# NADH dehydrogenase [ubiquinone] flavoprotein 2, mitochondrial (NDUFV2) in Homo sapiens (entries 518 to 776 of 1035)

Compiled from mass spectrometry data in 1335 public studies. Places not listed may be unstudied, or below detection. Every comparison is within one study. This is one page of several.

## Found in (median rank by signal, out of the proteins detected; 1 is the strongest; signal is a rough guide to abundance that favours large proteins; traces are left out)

* ascending colon — rank 1200 of 2300 (1 study)
* CD8+ T cells — rank 1300 of 2800 (2 studies, 1200 to 1500)
* regulatory T cells — rank 1400 of 3100 (1 study)
* meningioma — rank 1200 of 2100 (1 study)
* lymphoblastoid cells — rank 1500 of 3600 (2 studies, 1100 to 2000)
* monocyte-derived mature dendritic cells (Homo sapiens with Human alphaherpesvirus 1) — rank 1600 of 3900 (1 study)
* colon organoids — rank 1500 of 3300 (3 studies, 740 to 1600)
* A549 cells (Homo sapiens with Human adenovirus C serotype 5) — rank 1900 of 5600 (1 study)
* mature monocyte-derived dendritic cells — rank 1600 of 3800 (1 study)
* pericytes — rank 2100 of 6500 (1 study)
* bone marrow reticulocytes — rank 1100 of 1700 (1 study)
* SW480 and SW620 cells — rank 1600 of 3700 (1 study)
* breast cell lines — rank 1200 of 2300 (1 study)
* SK-MEL-2 cells — rank 2100 of 6600 (1 study)
* VM-Cub-1 cells — rank 1300 of 2400 (1 study)
* ReN-derived astrocytes — rank 1200 of 2300 (1 study)
* monocyte-derived mature dendritic cells — rank 1600 of 3900 (1 study)
* pancreatic tumor epithelium — rank 1500 of 3200 (1 study)
* exocrine pancreas parenchyma — rank 1300 of 2500 (1 study)
* HFFF2 cells (Homo sapiens with Human betaherpesvirus 5) — rank 2100 of 6800 (1 study)
* stem cell-derived cardiomyocyte aggregates — rank 1600 of 4000 (1 study)
* mesangial cells — rank 2200 of 6800 (1 study)
* iPSC-derived neurons — rank 2200 of 6800 (6 studies, 1200 to 4000)
* A-498 cells — rank 1900 of 5300 (2 studies)
* Caco-2 cells (Homo sapiens with Severe acute respiratory syndrome coronavirus 2) — rank 1900 of 5100 (4 studies, 1600 to 2800)
* Panc-1 cells — rank 2100 of 6600 (5 studies, 870 to 2600)
* HFF-1 cells (Homo sapiens with Human betaherpesvirus 5) — rank 1900 of 5100 (1 study)
* skin mast cells — rank 1400 of 2900 (1 study)
* MDA-MB-468 cells — rank 2000 of 5600 (5 studies, 860 to 2400)
* NUGC-4 cells — rank 1300 of 2300 (1 study)
* skeletal muscle myotubes — rank 1500 of 3400 (2 studies, 1400 to 1700)
* H1944 cells — rank 1400 of 2700 (1 study)
* fibroblasts (Homo sapiens with Murine respirovirus) — rank 2300 of 7300 (1 study)
* bone marrow stromal stem cells — rank 1600 of 3700 (1 study)
* A1847 cells — rank 1800 of 4400 (1 study)
* ventricular zone — rank 1300 of 2600 (1 study)
* ChiPS4 cells — rank 1600 of 3900 (1 study)
* frontal lobe — rank 1400 of 3000 (1 study)
* HGEK-16 gingival keratinocytes — rank 1500 of 3100 (1 study)
* monocyte-derived mature dendritic cells (Homo sapiens with Human alphaherpesvirus 2) — rank 1700 of 3900 (1 study)
* Panc 10.05 cells — rank 2000 of 5500 (1 study)
* Huh7 cells (Homo sapiens with MERS coronavirus) — rank 2200 of 6900 (1 study)
* SK-N-SH cells (Homo sapiens with West Nile virus) — rank 1500 of 3200 (1 study)
* SK-MEL-147 cells — rank 2400 of 8000 (1 study)
* Huh7 cells (Homo sapiens with SARS coronavirus) — rank 2200 of 6500 (1 study)
* HGEK-16 gingival keratinocytes (Homo sapiens with Aggregatibacter actinomycetemcomitans) — rank 1600 of 3300 (1 study)
* neutrophils — rank 1500 of 3000 (3 studies, 890 to 2100)
* RPE1 cells — rank 1700 of 3800 (4 studies, 1600 to 1800)
* cytotrophoblast progenitor cells — rank 1500 of 2900 (1 study)
* sputum — rank 1400 of 2600 (1 study)
* spleen — rank 1500 of 3200 (1 study)
* lung microvascular endothelial cells — rank 1800 of 4600 (1 study)
* HGEK-16 gingival keratinocytes (Homo sapiens with Aggregatibacter aphrophilus with Aggregatibacter actinomycetemcomitans) — rank 1600 of 3300 (1 study)
* placental villi — rank 1600 of 3200 (1 study)
* MDA-MB-415 cells — rank 1700 of 4000 (1 study)
* BT-20 cells — rank 2100 of 6000 (2 studies, 1800 to 2500)
* HSB-2 cells — rank 1600 of 3300 (1 study)
* KG-1a cells — rank 2100 of 6000 (1 study)
* Hep3B2.1-7 cells — rank 2300 of 6600 (1 study)
* Calu-3 cells (Homo sapiens with Severe acute respiratory syndrome coronavirus 2) — rank 2400 of 7400 (3 studies, 510 to 2400)
* HEL92.1.7 cells — rank 2100 of 5800 (1 study)
* MDA-MB-231 cells — rank 1900 of 4700 (31 studies, middle half 1500 to 2600)
* AC16 cells (Homo sapiens with Severe acute respiratory syndrome coronavirus 2) — rank 1800 of 4400 (1 study)
* RMG-1 cells — rank 1400 of 2500 (1 study)
* honeycomb cyst airway — rank 1700 of 3500 (1 study)
* 293T cells (Homo sapiens with Severe acute respiratory syndrome coronavirus 2) — rank 2400 of 7600 (1 study)
* iPSC-derived podocytes — rank 1600 of 3400 (1 study)
* adipose tissue mast cells — rank 1500 of 3000 (1 study)
* ERα-CALUX cells — rank 1900 of 4700 (1 study)
* olfactory neuroepithelial cells — rank 1500 of 2900 (1 study)
* cortical neurons — rank 1300 of 2200 (1 study)
* oral squamous cell carcinoma tissue — rank 1200 of 1700 (1 study)
* HFFF-TERT fibroblasts (Homo sapiens with human cytomegalovirus) — rank 2200 of 5800 (1 study)
* U251 cells — rank 2100 of 5400 (3 studies, 1100 to 4100)
* DLD-1 cells — rank 1900 of 4600 (7 studies, 1100 to 4600)
* HFFF-TERT fibroblasts (Homo sapiens with Vaccinia virus) — rank 2400 of 6900 (2 studies, 2100 to 2600)
* low-density neutrophils — rank 1600 of 3200 (1 study)
* CD8+ T cell clones — rank 1500 of 2800 (1 study)
* pancreatic cancer cell lines — rank 1700 of 3500 (1 study)
* JSQ-3 cells — rank 1600 of 3300 (1 study)
* SW48 cells — rank 1700 of 3400 (1 study)
* OVCAR-8 cells — rank 2300 of 6300 (2 studies, 2100 to 2400)
* LX-2 cells — rank 2400 of 7300 (2 studies, 2100 to 2800)
* monocytes (Homo sapiens with Zika virus) — rank 1500 of 2800 (1 study)
* blood neutrophils — rank 1800 of 4000 (7 studies, 850 to 3000)
* SGBS preadipocytes — rank 1500 of 2600 (1 study)
* dermis — rank 1400 of 2500 (2 studies, 1400 to 1500)
* fibroblasts (Homo sapiens with human cytomegalovirus) — rank 2300 of 6600 (1 study)
* A431/CCKBR cells — rank 1700 of 3500 (1 study)
* HaCaT cells (Homo sapiens with Human alphaherpesvirus 1) — rank 2200 of 5800 (1 study)
* Burkitt lymphoma tumor — rank 2000 of 4900 (1 study)
* B cells — rank 2000 of 4900 (2 studies, 1800 to 2300)
* PLB-985 cells — rank 2200 of 5900 (1 study)
* MIA PaCa-2 cells — rank 2200 of 5600 (10 studies, middle half 1500 to 2500)
* PNT1A cells — rank 2100 of 5300 (1 study)
* RPTEC/TERT1 cells — rank 1800 of 4000 (1 study)
* HFFF-TERT fibroblasts — rank 2400 of 6900 (2 studies, 2100 to 2700)
* SD-1 cells — rank 2200 of 5700 (1 study)
* RCC4 cells — rank 2300 of 6300 (1 study)
* pleura — rank 2200 of 5500 (1 study)
* IMR-32 cells — rank 1700 of 3200 (1 study)
* midbrain organoids — rank 1500 of 2500 (1 study)
* HBEC3-KT cells — rank 2000 of 4600 (1 study)
* ovarian carcinoma — rank 2000 of 4400 (1 study)
* nasal epithelium ALI culture (Homo sapiens with Severe acute respiratory syndrome coronavirus 2) — rank 1900 of 4300 (1 study)
* cervical squamous cell carcinoma cells — rank 2400 of 6300 (1 study)
* B-ALL cells — rank 1300 of 1800 (1 study)
* nasal epithelium ALI culture — rank 1900 of 4300 (1 study)
* OCI-AML3 cells — rank 2000 of 4300 (3 studies, 980 to 2000)
* endothelial cells — rank 1500 of 2700 (2 studies, 330 to 2700)
* 1321N1 cells — rank 3100 of 11000 (1 study)
* KARPAS-45 cells — rank 1700 of 3400 (1 study)
* SET-2 cells — rank 2300 of 5900 (1 study)
* SUP-T1 cells — rank 1600 of 2700 (2 studies, 1400 to 1700)
* circulating osteoprogenitor cells — rank 1600 of 2900 (1 study)
* HSMM-C3 cells — rank 1900 of 4100 (1 study)
* bone marrow leukemic blasts — rank 1400 of 2200 (1 study)
* SUIT-2 cells — rank 1500 of 2300 (2 studies, 1400 to 1600)
* kidney tubular epithelial cells — rank 2900 of 9200 (1 study)
* NLF cells — rank 1800 of 3600 (1 study)
* monocyte-derived dendritic cells — rank 1400 of 2100 (1 study)
* AGS cells — rank 2200 of 5300 (3 studies, 1400 to 2600)
* patient-derived glioblastoma cells — rank 2000 of 4100 (1 study)
* induced regulatory T cells — rank 1800 of 3500 (1 study)
* OMM2.5 cells — rank 1800 of 3400 (1 study)
* QBI-293 cells — rank 2600 of 7000 (1 study)
* naive pluripotent stem cells — rank 2000 of 4300 (1 study)
* SKOV3-IP1 cells — rank 2500 of 6300 (1 study)
* Caki-1 cells — rank 1800 of 3400 (1 study)
* THP-1 cells (Homo sapiens with Semliki Forest virus) — rank 2200 of 4900 (1 study)
* U1 cells (Homo sapiens with Human immunodeficiency virus 1) — rank 2500 of 6400 (1 study)
* bladder cancer cell lines — rank 2200 of 4900 (1 study)
* neural stem cells — rank 2900 of 8400 (2 studies, 1600 to 4200)
* THP-1 cells (Homo sapiens with Mycobacterium marinum) — rank 1700 of 3100 (1 study)
* EOL-1 cells — rank 2400 of 5900 (1 study)
* 293T cells — rank 2300 of 5400 (2 studies, 2200 to 2400)
* ACHN cells — rank 1800 of 3400 (1 study)
* meibomian gland carcinoma cells — rank 1900 of 3800 (1 study)
* hepatic stellate cells — rank 2500 of 6400 (1 study)
* telencephalic organoids — rank 2400 of 5900 (1 study)
* OV81.2 cells — rank 2700 of 7200 (1 study)
* Caco-2 cells — rank 2500 of 6000 (4 studies, 1800 to 4200)
* NCI-H2030 cells — rank 2400 of 5600 (2 studies, 2200 to 2600)
* PL45 cells — rank 1600 of 2500 (1 study)
* RT-112 cells — rank 1600 of 2600 (1 study)
* UT-7 cells — rank 2500 of 5900 (1 study)
* bone marrow mesenchymal stem cells — rank 2100 of 4400 (2 studies, 720 to 3500)
* H1792 cells — rank 1700 of 2900 (1 study)
* MKN45 cells — rank 1600 of 2400 (1 study)
* N/TERT keratinocytes — rank 2200 of 4700 (1 study)
* activated CD4+ T cells — rank 1900 of 3400 (1 study)
* Tig120 fibroblasts — rank 1900 of 3500 (1 study)
* urothelial tumoroids — rank 2000 of 3800 (1 study)
* ME-1 cells — rank 2500 of 5800 (1 study)
* SKM-1 cells — rank 2500 of 6000 (1 study)
* 92-1 cells — rank 1800 of 2900 (1 study)
* SNU-423 cells — rank 2700 of 6600 (1 study)
* SW1463 cells — rank 3100 of 8600 (1 study)
* iPS cells — rank 2100 of 3800 (4 studies, 2000 to 2800)
* 2102Ep cells — rank 1900 of 3200 (1 study)
* U937 cells — rank 2400 of 5400 (6 studies, 1900 to 3000)
* CCRF-CEM cells — rank 2000 of 3600 (1 study)
* hTERT-BJ-5ta fibroblasts — rank 1600 of 2300 (1 study)
* LN-229 cells — rank 1800 of 2900 (1 study)
* Patu-T cells — rank 1800 of 2800 (1 study)
* bone marrow mesenchymal progenitor cells — rank 2000 of 3500 (1 study)
* HPAF-II cells — rank 2000 of 3400 (2 studies, 900 to 3000)
* trophectoderm-like cells — rank 3100 of 8600 (1 study)
* RS4;11 cells — rank 2600 of 5800 (1 study)
* nasal mucosa — rank 2200 of 4000 (1 study)
* LGG275 astrocytoma cells — rank 2500 of 5300 (1 study)
* embryoid bodies — rank 3000 of 7200 (1 study)
* Caki-2 cells — rank 2000 of 3300 (1 study)
* KBM-7 cells — rank 3000 of 7500 (1 study)
* SW1710 cells — rank 1800 of 2500 (1 study)
* endometrium — rank 2200 of 4000 (1 study)
* MKL-1 cells (Homo sapiens with Merkel cell polyomavirus) — rank 2200 of 3900 (1 study)
* Mono-Mac-6 cells — rank 2700 of 6000 (1 study)
* GSC456 glioblastoma stem cells — rank 2900 of 7000 (1 study)
* LS174T cells — rank 2400 of 4700 (2 studies, 1600 to 3200)
* ALL-SIL cells — rank 2000 of 3300 (1 study)
* P12-ICHIKAWA cells — rank 2000 of 3300 (1 study)
* JeKo-1 cells — rank 2600 of 5500 (1 study)
* GAMG cells — rank 3000 of 7000 (2 studies, 2800 to 3200)
* internal thoracic artery endothelial cells — rank 2000 of 3000 (1 study)
* UM-UC-3 cells — rank 2300 of 4100 (2 studies, 2100 to 2500)
* OE33 cells — rank 2400 of 4600 (2 studies, 1400 to 3500)
* H4 neuroglioma cells — rank 2100 of 3500 (1 study)
* SiHa cells (Homo sapiens with Human papillomavirus type 16) — rank 2300 of 3900 (1 study)
* thoracic aorta — rank 3000 of 6800 (1 study)
* MOLT-16 cells — rank 2100 of 3400 (1 study)
* ECRF24 cells — rank 2100 of 3300 (1 study)
* cartilage chondrocytes — rank 2000 of 3100 (1 study)
* A673 cells — rank 2800 of 5900 (2 studies, 2300 to 3300)
* SK-HEP-1 cells — rank 2200 of 3600 (1 study)
* pelvis — rank 2700 of 5400 (1 study)
* MM6 cells — rank 2800 of 5900 (1 study)
* macrophages — rank 2200 of 3600 (2 studies, 1800 to 2600)
* LOUCY cells — rank 2200 of 3600 (1 study)
* TIG-3 cells — rank 3000 of 6700 (1 study)
* PEER cells — rank 2200 of 3400 (1 study)
* PL-21 cells — rank 2800 of 5700 (1 study)
* CHME3 cells — rank 2300 of 3800 (1 study)
* tumor pericytes — rank 2800 of 5600 (1 study)
* cultured cancer cells — rank 3500 of 8300 (1 study)
* liver sinusoidal endothelial cells — rank 3100 of 6800 (1 study)
* HPNE cells — rank 2700 of 4900 (1 study)
* MRC-5 cells — rank 2300 of 3500 (1 study)
* limbal epithelial stem cells — rank 2400 of 4100 (1 study)
* lymphoma cell lines — rank 3700 of 9100 (1 study)
* NCI-H1650 cells — rank 2300 of 3300 (1 study)
* OECM-1 cells — rank 3200 of 6700 (1 study)
* HPB-ALL cells — rank 2200 of 3200 (1 study)
* Capan-2 cells — rank 2700 of 4900 (1 study)
* skin-derived mast cells — rank 2500 of 4100 (1 study)
* ovarian clear cell carcinoma cells — rank 3100 of 6100 (1 study)
* OMM2.3 cells — rank 2300 of 3300 (1 study)
* pluripotent stem cell-derived neurons — rank 2500 of 4100 (1 study)
* giant cell tumor of bone cells — rank 3300 of 7000 (1 study)
* KM12C cells — rank 3300 of 6800 (1 study)
* SCaBER cells — rank 2900 of 5400 (1 study)
* C-28/I2 cells — rank 2500 of 3800 (1 study)
* A549-ACE2 cells — rank 3000 of 5700 (3 studies, 2000 to 3100)
* WaGa cells (Homo sapiens with Merkel cell polyomavirus) — rank 2600 of 4200 (1 study)
* metastatic pancreatic ductal adenocarcinoma tumor — rank 3400 of 7000 (1 study)
* intermediate monocytes — rank 2600 of 4100 (1 study)
* neuroblastoma cells — rank 2600 of 3800 (1 study)
* A549-ACE2 cells (Homo sapiens with Severe acute respiratory syndrome coronavirus 2) — rank 3200 of 5700 (3 studies, 2000 to 3400)
* pancreatic stellate cells — rank 2800 of 4200 (1 study)
* H9 embryonic stem cells — rank 2900 of 4600 (1 study)
* NCI-H1568 cells — rank 3700 of 7200 (1 study)
* KM12SM cells — rank 3600 of 6700 (1 study)
* A549-ACE2 cells (Homo sapiens with Severe acute respiratory syndrome-related coronavirus) — rank 3400 of 5700 (1 study)
* hESC-derived organoids — rank 3800 of 7200 (1 study)
* osteosarcoma cells — rank 3800 of 7100 (1 study)
* pancreatic stroma — rank 3400 of 5300 (1 study)
* LPS141 cells — rank 3800 of 6600 (1 study)
* ML-2 cells — rank 3600 of 5800 (1 study)
* osteoblasts — rank 4400 of 7100 (1 study)
* placenta barrier model — rank 4500 of 7000 (1 study)
* LM2 cells — rank 4700 of 7400 (1 study)

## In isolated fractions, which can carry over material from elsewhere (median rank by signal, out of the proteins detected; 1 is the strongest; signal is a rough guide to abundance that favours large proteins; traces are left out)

* brain white matter, myelin — rank 130 of 4600 (1 study)
* HEK293T cells, mitochondria — rank 180 of 2800 (3 studies, 130 to 450)
* iPSC-derived cardiac fibroblast matrix, decellularized extracellular matrix — rank 280 of 5700 (1 study)
* U2OS cells, mitochondrial membranes — rank 240 of 3600 (1 study)
* skeletal muscle, mitochondria-enriched fraction — rank 140 of 1100 (1 study)
* HCT116 cells, mitochondria — rank 190 of 1900 (2 studies, 120 to 270)
* substantia nigra, synaptosomes — rank 140 of 1100 (1 study)
* dermal fibroblasts, extracellular matrix — rank 180 of 1400 (1 study)
* K562 cells, mitochondria — rank 270 of 3100 (1 study)
* retina, RIPA buffer extract — rank 340 of 4600 (1 study)
* fibroblasts, mitochondria — rank 260 of 2300 (1 study)
* K562 cells, mitochondria soluble fraction — rank 270 of 2200 (1 study)
* foreskin fibroblasts, cytoplasm — rank 470 of 5900 (1 study)
* liver, mitochondria — rank 140 of 520 (1 study)
* induced pluripotent stem cells, mitochondria-enriched membranes — rank 370 of 3300 (1 study)
* retinal pigment epithelium, mitochondria-enriched fraction — rank 420 of 4100 (1 study)
* cerebral cortex, synaptosomes — rank 190 of 840 (1 study)
* U2OS cells, mitochondria-enriched membranes — rank 420 of 3900 (1 study)